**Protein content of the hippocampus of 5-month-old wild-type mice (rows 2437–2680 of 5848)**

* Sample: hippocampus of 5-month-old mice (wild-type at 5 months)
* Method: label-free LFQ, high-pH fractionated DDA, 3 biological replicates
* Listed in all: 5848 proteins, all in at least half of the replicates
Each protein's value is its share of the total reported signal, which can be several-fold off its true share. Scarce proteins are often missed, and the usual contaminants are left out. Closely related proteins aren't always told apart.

| gene | protein | abundance (ppm) | seen in |
| --- | --- | --- | --- |
| Scg2 | Secretogranin-2 | 23 | 3/3 |
| Itsn2 | Intersectin-2 | 23 | 3/3 |
| Coro2a | Coronin-2A | 23 | 3/3 |
| Xirp2 | Xin actin-binding repeat-containing protein 2 | 23 | 3/3 |
| Kctd17 | Potassium channel tetramerisation domain containing 17 | 23 | 3/3 |
| Aimp2 | Aminoacyl tRNA synthase complex-interacting multifunctional protein 2 | 23 | 3/3 |
| Slc2a13 | Proton myo-inositol cotransporter | 23 | 3/3 |
| Them6 | Protein THEM6 | 23 | 3/3 |
| Pfdn2 | Prefoldin subunit 2 | 23 | 3/3 |
| Lmtk3 | Serine/threonine-protein kinase LMTK3 | 23 | 3/3 |
| Nck2 | Cytoplasmic protein NCK2 | 23 | 3/3 |
| Slc25a10 | Mitochondrial dicarboxylate carrier | 23 | 3/3 |
| Setd6 | N-lysine methyltransferase SETD6 | 23 | 2/3 |
| Prr36 | cDNA sequence BC068157 | 23 | 3/3 |
| Abcf2 | ATP-binding cassette sub-family F member 2 | 23 | 3/3 |
| Sqstm1 | Sequestosome-1 | 23 | 3/3 |
| Lman1 | Protein ERGIC-53 | 23 | 3/3 |
| Atox1 | Copper transport protein ATOX1 | 23 | 3/3 |
| Mrps15 | Small ribosomal subunit protein uS15m | 23 | 3/3 |
| Scn1b | Sodium channel regulatory subunit beta-1 | 22 | 3/3 |
| Nsmf | NMDA receptor synaptonuclear signaling and neuronal migration factor | 22 | 3/3 |
| Parp14 | Protein mono-ADP-ribosyltransferase PARP14 | 22 | 3/3 |
| Rftn2 | Raftlin-2 | 22 | 3/3 |
| Kit | Mast/stem cell growth factor receptor Kit | 22 | 3/3 |
| Grpel1 | GrpE protein homolog 1, mitochondrial | 22 | 3/3 |
| Ptp4a2 | Protein tyrosine phosphatase type IVA 2 | 22 | 3/3 |
| Thumpd1 | THUMP domain-containing protein 1 | 22 | 3/3 |
| Safb | Scaffold attachment factor B1 | 22 | 3/3 |
| Dgkq | Diacylglycerol kinase theta | 22 | 3/3 |
| Mettl2 | tRNA N(3)-cytidine methyltransferase METTL2 | 22 | 2/3 |
| Flii | Protein flightless-1 homolog | 22 | 3/3 |
| Dad1 | Dolichyl-diphosphooligosaccharide--protein glycosyltransferase subunit DAD1 | 22 | 3/3 |
| Erc1 | ELKS/Rab6-interacting/CAST family member 1 | 22 | 3/3 |
| Ralgapa1 | Garnl1 protein | 22 | 3/3 |
| Pdcd10 | Programmed cell death protein 10 | 22 | 3/3 |
| Slc25a20 | Mitochondrial carnitine/acylcarnitine carrier protein | 22 | 3/3 |
| Golga3 | Golgin subfamily A member 3 | 22 | 3/3 |
| Wdr77 | Methylosome protein WDR77 | 22 | 3/3 |
| Tpp1 | Tripeptidyl-peptidase 1 | 22 | 3/3 |
| Ca4 | Carbonic anhydrase 4 | 22 | 3/3 |
| Stk25 | Serine/threonine-protein kinase 25 | 22 | 3/3 |
| Anxa3 | Annexin A3 | 22 | 3/3 |
| Prkcd | Protein kinase C delta type | 22 | 3/3 |
| Surf4 | Surfeit locus protein 4 | 22 | 3/3 |
| Adcy2 | Adenylate cyclase type 2 | 22 | 3/3 |
| Katnb1 | Katanin p80 WD40 repeat-containing subunit B1 | 22 | 3/3 |
| Homer3 | Homer protein homolog 3 | 22 | 3/3 |
| Ppfia4 | Liprin-alpha 4 | 22 | 3/3 |
| Nudt11/Nudt10 | Diphosphoinositol polyphosphate phosphohydrolase 3-beta | 22 | 3/3 |
| Nup205 | Nucleoporin 205 | 22 | 3/3 |
| Pabpc4 | Polyadenylate-binding protein | 22 | 3/3 |
| Shmt2 | Serine hydroxymethyltransferase, mitochondrial | 22 | 3/3 |
| Tdrkh | Tudor and KH domain-containing protein | 22 | 3/3 |
| Cpt1a | Carnitine O-palmitoyltransferase 1, liver isoform | 22 | 3/3 |
| Osbpl6 | Oxysterol-binding protein-related protein 6 | 22 | 3/3 |
| Rasa1 | Ras GTPase-activating protein 1 | 22 | 3/3 |
| Arglu1 | Arginine and glutamate-rich protein 1 | 22 | 3/3 |
| Rasgrf2 | Ras-specific guanine nucleotide-releasing factor 2 | 22 | 3/3 |
| Crtc1 | CREB-regulated transcription coactivator 1 | 22 | 3/3 |
| Eif3i | Eukaryotic translation initiation factor 3 subunit I | 22 | 3/3 |
| Pithd1 | PITH domain-containing protein 1 | 22 | 3/3 |
| Abl2 | Tyrosine-protein kinase ABL2 | 22 | 3/3 |
| Ufd1 | Ubiquitin recognition factor in ER-associated degradation protein 1 | 22 | 3/3 |
| Sypl1 | Synaptophysin-like protein 1 | 22 | 3/3 |
| Slc25a51 | Mitochondrial nicotinamide adenine dinucleotide transporter SLC25A51 | 22 | 3/3 |
| Itm2c | Integral membrane protein 2C | 22 | 3/3 |
| Ankfy1 | Rabankyrin-5 | 22 | 3/3 |
| Chid1 | Chitinase domain-containing protein 1 | 22 | 3/3 |
| Oscp1 | Protein OSCP1 | 22 | 3/3 |
| Sec24b | SEC24 homolog B, COPII coat complex component | 22 | 3/3 |
| Hecw2 | E3 ubiquitin-protein ligase HECW2 | 22 | 3/3 |
| Smarcd1 | SWI/SNF-related matrix-associated actin-dependent regulator of chromatin subfamily D member 1 | 22 | 3/3 |
| Crkl | Crk-like protein | 21 | 3/3 |
| C2cd4c | C2 calcium-dependent domain-containing protein 4C | 21 | 3/3 |
| Mtfp1 | Mitochondrial fission process protein 1 | 21 | 3/3 |
| Timm8a1 | Mitochondrial import inner membrane translocase subunit Tim8 A | 21 | 3/3 |
| Trnt1 | CCA tRNA nucleotidyltransferase 1, mitochondrial | 21 | 3/3 |
| Yars2 | Tyrosine--tRNA ligase, mitochondrial | 21 | 3/3 |
| Mtfr1l | Mitochondrial fission regulator 1-like | 21 | 3/3 |
| Sphkap | A-kinase anchor protein SPHKAP | 21 | 3/3 |
| Ptrhd1 | Putative peptidyl-tRNA hydrolase PTRHD1 | 21 | 3/3 |
| Fam120c | Constitutive coactivator of PPAR-gamma-like protein 2 | 21 | 3/3 |
| Pgm3 | Phosphoacetylglucosamine mutase | 21 | 3/3 |
| Plxnb2 | Plexin-B2 | 21 | 3/3 |
| Irgq | Immunity-related GTPase family Q protein | 21 | 3/3 |
| Ehd4 | EH domain-containing protein 4 | 21 | 3/3 |
| Ube2v2 | Ubiquitin-conjugating enzyme E2 variant 2 | 21 | 3/3 |
| Gss | Glutathione synthetase | 21 | 3/3 |
| Cryzl1 | Quinone oxidoreductase-like protein 1 | 21 | 3/3 |
| Ero1a | ERO1-like protein alpha | 21 | 3/3 |
| Atl2 | Atlastin-2 | 21 | 3/3 |
| Clmn | Calmin | 21 | 3/3 |
| Stxbp3 | Syntaxin-binding protein 3 | 21 | 3/3 |
| Fkbp5 | Peptidyl-prolyl cis-trans isomerase FKBP5 | 21 | 3/3 |
| Pdzd8 | PDZ domain-containing protein 8 | 21 | 3/3 |
| Raly | RNA-binding protein Raly | 21 | 3/3 |
| Dynlt3 | Dynein light chain Tctex-type 3 | 21 | 3/3 |
| Gjc3 | Gap junction gamma-3 protein | 21 | 3/3 |
| Prex1 | Phosphatidylinositol 3,4,5-trisphosphate-dependent Rac exchanger 1 protein | 21 | 3/3 |
| Ccdc92 | Coiled-coil domain-containing protein 92 | 21 | 3/3 |
| Psmd9 | 26S proteasome non-ATPase regulatory subunit 9 | 21 | 3/3 |
| Ap1s1 | AP-1 complex subunit sigma-1A | 21 | 3/3 |
| Magi2 | Membrane-associated guanylate kinase, WW and PDZ domain-containing protein 2 | 21 | 3/3 |
| Mrtfb | Myocardin-related transcription factor B | 21 | 3/3 |
| Idi1 | Isopentenyl-diphosphate Delta-isomerase 1 | 21 | 3/3 |
| Smarca4 | SWI/SNF-related matrix-associated actin-dependent regulator of chromatin subfamily A member 4 | 21 | 3/3 |
| Cyp2d22 | Cytochrome P450 | 21 | 3/3 |
| Comt | Catechol O-methyltransferase | 21 | 3/3 |
| Cc2d1a | Coiled-coil and C2 domain-containing protein 1A | 21 | 3/3 |
| Hsbp1 | Heat shock factor-binding protein 1 | 21 | 3/3 |
| Mrrf | Ribosome-recycling factor, mitochondrial | 21 | 3/3 |
| Nt5c2 | Cytosolic purine 5'-nucleotidase | 21 | 3/3 |
| Ggct | Gamma-glutamylcyclotransferase | 21 | 3/3 |
| Stt3a | Dolichyl-diphosphooligosaccharide--protein glycosyltransferase subunit STT3A | 21 | 3/3 |
| Apool | MICOS complex subunit Mic27 | 21 | 3/3 |
| Lrrc8a | Volume-regulated anion channel subunit LRRC8A | 21 | 3/3 |
| Nfu1 | NFU1 iron-sulfur cluster scaffold homolog, mitochondrial | 21 | 3/3 |
| Ca14 | Carbonic anhydrase 14 | 21 | 3/3 |
| Ubl4a | Ubiquitin-like protein 4A | 21 | 3/3 |
| Ptms | Ptms protein | 21 | 3/3 |
| Dmwd | Dystrophia myotonica WD repeat-containing protein | 21 | 3/3 |
| Atat1 | Alpha-tubulin N-acetyltransferase 1 | 20 | 3/3 |
| Macrod1 | ADP-ribose glycohydrolase MACROD1 | 20 | 3/3 |
| Nectin1 | Nectin-1 | 20 | 3/3 |
| Syap1 | Synapse-associated protein 1 | 20 | 3/3 |
| Pcdhac2 | Protocadherin alpha C2 | 20 | 3/3 |
| Mboat7 | Membrane-bound acylglycerophosphatidylinositol O-acyltransferase MBOAT7 | 20 | 3/3 |
| Usp24 | Ubiquitin carboxyl-terminal hydrolase 24 | 20 | 3/3 |
| Tanc1 | Protein TANC1 | 20 | 3/3 |
| Nrbp2 | Nuclear receptor-binding protein 2 | 20 | 3/3 |
| Pycr3 | Pyrroline-5-carboxylate reductase 3 | 20 | 3/3 |
| Trappc10 | Trafficking protein particle complex subunit 10 | 20 | 3/3 |
| Sf3a3 | Splicing factor 3A subunit 3 | 20 | 3/3 |
| Atxn2l | Ataxin-2-like protein | 20 | 3/3 |
| Ak2 | Adenylate kinase 2, mitochondrial | 20 | 3/3 |
| Qki | KH domain-containing RNA-binding protein QKI | 20 | 3/3 |
| Cnih2 | Protein cornichon homolog 2 | 20 | 3/3 |
| Slc6a6 | Sodium- and chloride-dependent taurine transporter | 20 | 3/3 |
| Atp11b | Phospholipid-transporting ATPase IF | 20 | 3/3 |
| Tnpo2 | Transportin-2 | 20 | 3/3 |
| Nagk | N-acetyl-D-glucosamine kinase | 20 | 3/3 |
| Smarca5 | SWI/SNF-related matrix-associated actin-dependent regulator of chromatin subfamily A member 5 | 20 | 3/3 |
| Rnf214 | RING finger protein 214 | 20 | 3/3 |
| Dek | Protein DEK | 20 | 3/3 |
| Srp68 | Signal recognition particle subunit SRP68 | 20 | 3/3 |
| Tmod1 | Tropomodulin-1 | 20 | 3/3 |
| Pkp2 | Plakophilin-2 | 20 | 3/3 |
| Uchl5 | Ubiquitin carboxyl-terminal hydrolase isozyme L5 | 20 | 3/3 |
| Prrc2a | Protein PRRC2A | 20 | 3/3 |
| Top1 | DNA topoisomerase 1 | 20 | 3/3 |
| Aldh4a1 | Delta-1-pyrroline-5-carboxylate dehydrogenase, mitochondrial | 20 | 3/3 |
| Cluh | Clustered mitochondria protein homolog | 20 | 3/3 |
| Inpp5a | Inositol polyphosphate-5-phosphatase A | 20 | 3/3 |
| Pik3c3 | Phosphatidylinositol 3-kinase catalytic subunit type 3 | 20 | 3/3 |
| Mblac2 | Acyl-coenzyme A thioesterase MBLAC2 | 20 | 3/3 |
| Plekhg5 | Pleckstrin homology domain-containing family G member 5 | 20 | 3/3 |
| Shroom2 | Protein Shroom2 | 20 | 3/3 |
| Sar1b | Small COPII coat GTPase SAR1B | 20 | 3/3 |
| Prune2 | Protein prune homolog 2 | 20 | 3/3 |
| Cacna2d2 | Voltage-dependent calcium channel subunit alpha-2/delta-2 | 20 | 3/3 |
| Ankrd63 | Ankyrin repeat domain-containing protein 63 | 20 | 3/3 |
| Snrpe | Small nuclear ribonucleoprotein E | 20 | 3/3 |
| Mtx3 | Metaxin | 20 | 3/3 |
| Ccdc47 | PAT complex subunit CCDC47 | 20 | 3/3 |
| Agpat4 | 1-acyl-sn-glycerol-3-phosphate acyltransferase delta | 20 | 3/3 |
| Kifap3 | Kinesin-associated protein 3 | 20 | 3/3 |
| Gga3 | ADP-ribosylation factor-binding protein GGA3 | 20 | 3/3 |
| Wdr45b | WD repeat domain phosphoinositide-interacting protein 3 | 20 | 3/3 |
| Lactb | Serine beta-lactamase-like protein LACTB, mitochondrial | 19 | 3/3 |
| Ube4b | Ubiquitin conjugation factor E4 B | 19 | 3/3 |
| Nmt2 | Glycylpeptide N-tetradecanoyltransferase 2 | 19 | 3/3 |
| C2cd5 | C2 domain-containing protein 5 | 19 | 3/3 |
| Mapkapk5 | MAP kinase-activated protein kinase 5 | 19 | 2/3 |
| Arhgap21 | Rho GTPase-activating protein 21 | 19 | 3/3 |
| Cops7b | COP9 signalosome complex subunit 7b | 19 | 3/3 |
| Flnb | Filamin-B | 19 | 3/3 |
| Ica1 | Islet cell autoantigen 1 | 19 | 3/3 |
| Mogs | Mannosyl-oligosaccharide glucosidase | 19 | 3/3 |
| Rbm39 | RNA-binding protein 39 | 19 | 3/3 |
| Rasgrp2 | RAS guanyl-releasing protein 2 | 19 | 3/3 |
| Csnk1e | Casein kinase I isoform epsilon | 19 | 3/3 |
| Adgrb2 | Adhesion G protein-coupled receptor B2 | 19 | 3/3 |
| Ech1 | Delta(3,5)-Delta(2,4)-dienoyl-CoA isomerase, mitochondrial | 19 | 3/3 |
| Pdp1 | [Pyruvate dehydrogenase [acetyl-transferring]]-phosphatase 1, mitochondrial | 19 | 3/3 |
| Tsc22d1 | TSC22 domain family protein 1 | 19 | 3/3 |
| Oxsm | 3-oxoacyl-[acyl-carrier-protein] synthase, mitochondrial | 19 | 3/3 |
| Ipo4 | Importin-4 | 19 | 3/3 |
| Cdv3 | Protein CDV3 | 19 | 3/3 |
| Habp4 | Intracellular hyaluronan-binding protein 4 | 19 | 3/3 |
| Tbc1d17 | TBC1 domain family member 17 | 19 | 3/3 |
| Sorcs2 | VPS10 domain-containing receptor SorCS2 | 19 | 3/3 |
| Man2c1 | Alpha-mannosidase 2C1 | 19 | 3/3 |
| Asap2 | Arf-GAP with SH3 domain, ANK repeat and PH domain-containing protein 2 | 19 | 3/3 |
| Ache | Acetylcholinesterase | 19 | 3/3 |
| Sec61a1 | Protein transport protein Sec61 subunit alpha isoform 1 | 19 | 3/3 |
| Tmem121b | Transmembrane protein 121B | 19 | 3/3 |
| Tsr2 | Pre-rRNA-processing protein TSR2 homolog | 19 | 3/3 |
| Mta2 | Metastasis-associated protein MTA2 | 19 | 3/3 |
| Mrps23 | Small ribosomal subunit protein mS23 | 19 | 3/3 |
| Sos1 | Son of sevenless homolog 1 | 19 | 3/3 |
| Pdxdc1 | Pyridoxal-dependent decarboxylase domain-containing protein 1 | 19 | 3/3 |
| Luzp1 | Leucine zipper protein 1 | 19 | 3/3 |
| Dkc1 | H/ACA ribonucleoprotein complex subunit DKC1 | 19 | 3/3 |
| Pdpr | Pyruvate dehydrogenase phosphatase regulatory subunit, mitochondrial | 19 | 3/3 |
| Jph3 | Junctophilin-3 | 19 | 3/3 |
| Atg2b | Autophagy-related protein 2 homolog B | 19 | 3/3 |
| Phpt1 | 14 kDa phosphohistidine phosphatase | 19 | 3/3 |
| Isoc1 | Isochorismatase domain-containing protein 1 | 19 | 3/3 |
| Mtmr2 | Phosphatidylinositol-3,5-bisphosphate 3-phosphatase MTMR2 | 19 | 3/3 |
| Sbds | Ribosome maturation protein SBDS | 19 | 3/3 |
| Trrap | Transformation/transcription domain-associated protein | 19 | 3/3 |
| Mdp1 | Magnesium-dependent phosphatase 1 | 19 | 3/3 |
| Esyt1 | Extended synaptotagmin-1 | 19 | 3/3 |
| Ube3c | Ubiquitin-protein ligase E3C | 19 | 3/3 |
| Ptrh2 | Peptidyl-tRNA hydrolase 2, mitochondrial | 19 | 3/3 |
| Trappc8 | TPPC8 first Ig-like domain-containing protein | 19 | 3/3 |
| Map7 | Ensconsin | 19 | 3/3 |
| Timm10 | Mitochondrial import inner membrane translocase subunit Tim10 | 19 | 3/3 |
| Synrg | Synergin gamma | 19 | 3/3 |
| Fam3c | Protein FAM3C | 19 | 3/3 |
| Eef1e1 | Eukaryotic translation elongation factor 1 epsilon-1 | 19 | 3/3 |
| Ermp1 | Endoplasmic reticulum metallopeptidase 1 | 19 | 3/3 |
| Rbm12 | RNA-binding protein 12 | 19 | 3/3 |
| Camsap1 | Calmodulin-regulated spectrin-associated protein 1 | 19 | 3/3 |
| Usp46 | Ubiquitin carboxyl-terminal hydrolase 46 | 18 | 3/3 |
| Jam3 | Junctional adhesion molecule C | 18 | 3/3 |
| Nrbp1 | Nuclear receptor-binding protein | 18 | 3/3 |
| Elmod1 | ELMO domain-containing protein 1 | 18 | 3/3 |
| Myl12b | Myosin regulatory light chain 12B | 18 | 3/3 |
| Luc7l2 | Putative RNA-binding protein Luc7-like 2 | 18 | 3/3 |
| Ccdc51 | Mitochondrial potassium channel | 18 | 3/3 |
| Hip1 | Huntingtin-interacting protein 1 | 18 | 3/3 |
| Sipa1l3 | Signal-induced proliferation-associated 1-like protein 3 | 18 | 3/3 |
| Fabp7 | Fatty acid-binding protein, brain | 18 | 3/3 |
| Slc9a6 | Sodium/hydrogen exchanger 6 | 18 | 3/3 |
| Mia3 | Transport and Golgi organization protein 1 homolog | 18 | 3/3 |
| Eif4e | Eukaryotic translation initiation factor 4E | 18 | 3/3 |
| Arhgef11 | Rho guanine nucleotide exchange factor 11 | 18 | 3/3 |
| Tmx2 | Thioredoxin-related transmembrane protein 2 | 18 | 3/3 |
| Hmga1 | High mobility group protein HMG-I/HMG-Y | 18 | 3/3 |
| Dcun1d1 | DCN1-like protein 1 | 18 | 3/3 |
| Ddi2 | Protein DDI1 homolog 2 | 18 | 3/3 |
| Prkdc | DNA-dependent protein kinase catalytic subunit | 18 | 2/3 |
| Ndufb2 | NADH dehydrogenase [ubiquinone] 1 beta subcomplex subunit 2, mitochondrial | 18 | 3/3 |